# APZ42_022451, Sodium/potassium-transporting ATPase subunit alpha, Daphnia magna [A0A164VIW5]

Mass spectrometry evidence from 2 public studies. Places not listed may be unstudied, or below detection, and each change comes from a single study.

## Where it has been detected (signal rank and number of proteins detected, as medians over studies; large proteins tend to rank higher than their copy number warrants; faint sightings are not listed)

- whole body  rank 580 of 4400 (1 study)
- whole organism  rank 960 of 2300 (1 study)
- gut  rank 1500 of 5000 (1 study)